# Metabolic enzymes in hTERT/SV40 T antigen-immortalized versus parental human TIG-3 fibroblasts

Normal human TIG-3 diploid fibroblasts were immortalized with hTERT and SV40 large and small T antigens. Large T inactivates p53 and Rb, which frees E2F to drive cell-cycle and DNA replication genes, and small T inhibits PP2A. A targeted panel of metabolic enzymes was measured by MRM against heavy-labelled recombinant protein standards and compared with the parental cells.

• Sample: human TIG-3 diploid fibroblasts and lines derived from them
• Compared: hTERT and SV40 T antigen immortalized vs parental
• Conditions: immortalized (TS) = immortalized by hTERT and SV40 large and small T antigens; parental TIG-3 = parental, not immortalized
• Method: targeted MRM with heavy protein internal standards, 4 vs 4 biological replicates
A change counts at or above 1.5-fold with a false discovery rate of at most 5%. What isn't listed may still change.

Of 54 proteins tested, 6 were higher and 2 lower in “immortalized (TS)” than in “parental TIG-3”.

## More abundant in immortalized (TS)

| gene | accession | protein name | fold |
| --- | --- | --- | --- |
| PDE1C | Q14123 | Dual specificity calcium/calmodulin-dependent 3',5'-cyclic nucleotide phosphodiesterase 1C | 12x |
| POLD3 | Q15054 | DNA polymerase delta subunit 3 | 3.1x |
| NAPRT1 | NAPRT1 | nicotinate phosphoribosyltransferase domain containing 1 | 2.6x |
| POLD2 | P49005 | DNA polymerase delta subunit 2 | 2.3x |
| DUT | P33316 | Deoxyuridine 5'-triphosphate nucleotidohydrolase, mitochondrial | 2.3x |
| DCK | P27707 | Deoxycytidine kinase | 1.8x |

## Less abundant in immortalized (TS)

| gene | protein | fold |
| --- | --- | --- |
| GBA | glucosidase, beta, acid | 1.8x |
| ARSA | Arylsulfatase A | 1.8x |

Most of the increases are DNA synthesis and repair enzymes: the polymerase delta subunits POLD2 and POLD3, DUT and DCK. This fits release of E2F after Rb is inactivated. The lysosomal hydrolases GBA and ARSA are lower in the immortalized cells.